Title: LOC_Os03g58470, Linker histone H1 and H5 family protein, expressed, Oryza sativa

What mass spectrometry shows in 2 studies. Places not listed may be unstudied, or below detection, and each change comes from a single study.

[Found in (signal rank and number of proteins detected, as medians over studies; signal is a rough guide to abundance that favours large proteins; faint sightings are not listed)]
shoot: no. 530 of 4300 (1 study)
shoot (Oryza sativa with Rhizoctonia solani): no. 840 of 4300 (1 study)
leaf (Oryza sativa with Magnaporthe oryzae): no. 770 of 2300 (1 study)